**Virotrap interactome of the ISG15 precursor in human HEK293T cells exposed to interferon-α**

The full-length ISG15 precursor, whose C-terminal extension normally must be cleaved before conjugation, was fused to HIV-1 GAG and expressed in HEK293T cells treated with interferon-α. GAG drives budding of virus-like particles that carry the bait together with associated cellular proteins, and these were purified from the supernatant via FLAG-tagged VSV-G. Particles with E. coli dihydrofolate reductase (eDHFR) as bait, from cells given the same interferon treatment, form the control.

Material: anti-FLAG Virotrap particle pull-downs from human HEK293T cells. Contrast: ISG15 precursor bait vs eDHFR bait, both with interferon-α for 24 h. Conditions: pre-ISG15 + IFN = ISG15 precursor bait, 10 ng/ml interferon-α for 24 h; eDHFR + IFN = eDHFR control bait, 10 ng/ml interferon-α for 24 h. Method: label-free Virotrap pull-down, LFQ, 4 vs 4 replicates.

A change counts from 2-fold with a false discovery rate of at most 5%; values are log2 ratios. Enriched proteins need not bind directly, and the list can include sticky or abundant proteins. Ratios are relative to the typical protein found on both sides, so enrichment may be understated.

Of 524 proteins tested, 79 were enriched.

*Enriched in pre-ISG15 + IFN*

| gene | log2 fold change |
| --- | --- |
| RNF213 | +8.9 |
| NPLOC4 | +4.7 |
| VCP | +3.4 |
| NSFL1C | +3.4 |
| FAF1 | +3.4 |
| UFD1 | +2.9 |
| UBXN1 | +2.8 |
| HSPB1 | +2.8 |
| UBXN6 | +2.4 |
| PSMA5 | +2.4 |
| MLF1 | +2.3 |
| PSMB7 | +2.3 |
| DNAJB6 | +2.3 |
| PSMA3 | +2.3 |
| PSMB4 | +2.3 |
| TOM1 | +2.3 |
| PSMA1 | +2.2 |
| RAD23A | +2.2 |
| PSMA6 | +2.2 |
| CACYBP | +2.2 |
| HERC3 | +2.1 |
| DNAJB1 | +2.1 |
| PSMB3 | +2.1 |
| PSMB6 | +2.0 |
| ULK3 | +2.0 |
| PSMB5 | +2.0 |
| UCHL5 | +2.0 |
| PSMB1 | +1.9 |
| PSMA7 | +1.8 |
| YOD1 | +1.8 |
| MITD1 | +1.7 |
| PSMA2 | +1.7 |
| PSMA4 | +1.7 |
| RAD23B | +1.7 |
| BAG2 | +1.6 |
| IST1 | +1.6 |
| CHMP5 | +1.5 |
| PSMD8 | +1.5 |
| HERC4 | +1.5 |
| PSMB2 | +1.5 |
| CAPN7 | +1.5 |
| PSMD7 | +1.4 |
| DNAJC7 | +1.4 |
| PSMD13 | +1.4 |
| PSMC1 | +1.4 |
| PSMD6 | +1.4 |
| MLF2 | +1.4 |
| PTPRS | +1.3 |
| PSMD2 | +1.3 |
| DNAJB4 | +1.3 |
| PSMD11 | +1.3 |
| PSMC6 | +1.2 |
| PSMD1 | +1.2 |
| PSMD4 | +1.2 |
| NOTCH2 | +1.2 |
| PCDH9 | +1.2 |
| CHMP2A | +1.2 |
| CHMP1A | +1.2 |
| BROX | +1.2 |
| PSMD12 | +1.2 |
| PSMC5 | +1.2 |
| PSMC2 | +1.2 |
| CNP | +1.1 |
| PSMC4 | +1.1 |
| PSMC3 | +1.1 |
| PSMD14 | +1.1 |
| CD109 | +1.0 |
| HSPA1B/HSPA1A | +1.0 |
| TENM3 | +1.0 |

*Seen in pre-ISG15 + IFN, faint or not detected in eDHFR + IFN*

| symbol | replicates detected |
| --- | --- |
| CUEDC1 | 4/4 |
| TRAFD1 | 4/4 |
| UEVLD | 4/4 |
| CDKN2A | 4/4 |
| DNAJB2 | 4/4 |
| USP18 | 4/4 |
| RNF115 | 4/4 |
| CD99L2 | 4/4 |
| TRAP1 | 4/4 |
| DNAJB5 | 4/4 |

RNF213 is enriched several hundred-fold, well above the VCP complex (NPLOC4, UFD1, NSFL1C, FAF1, UBXN1) and the many proteasome subunits that follow. USP18, TRAFD1 and CUEDC1 appear only with the ISG15 bait, and several DNAJ chaperones are also enriched.